**Oryza sativa OsJ_25347 Uncharacterized protein**

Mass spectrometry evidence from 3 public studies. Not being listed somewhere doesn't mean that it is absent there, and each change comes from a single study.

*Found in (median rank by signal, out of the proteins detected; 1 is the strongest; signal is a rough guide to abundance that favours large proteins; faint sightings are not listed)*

- cultured cells | rank 230 of 1900 (1 study)
- leaf | rank 2700 of 7700 (2 studies, 2500 to 3000)
- seed | rank 3100 of 6000 (1 study)